# Drosophila melanogaster Klp3A (EG:BACR25B3.9 protein)

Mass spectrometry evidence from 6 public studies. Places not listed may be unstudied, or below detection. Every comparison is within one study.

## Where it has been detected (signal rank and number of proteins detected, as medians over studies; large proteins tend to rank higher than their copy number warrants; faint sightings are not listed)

- S2R+ cells  rank 1500 of 4200 (1 study)
- testis  rank 2800 of 5700 (1 study)

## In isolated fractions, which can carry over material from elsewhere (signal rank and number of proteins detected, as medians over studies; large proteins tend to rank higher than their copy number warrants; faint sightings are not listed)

- embryo, nucleus  rank 570 of 3600 (1 study)

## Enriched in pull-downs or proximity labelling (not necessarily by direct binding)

- Stwl antibody pull-down vs rabbit IgG control pull-down, in anti-Stwl immunoprecipitates from Drosophila Kc167 cells: 210x (n=3)
- formaldehyde crosslinked vs non-crosslinked, in oligo-dT polyA+ RNA pull-downs from Drosophila S2 cells: quantified only in FA (n=3)
- double-stranded ISD vs single-stranded ISD DNA, in nucleic acid affinity pull-downs from lysates of Drosophila melanogaster S2 cells: 11x (n=3)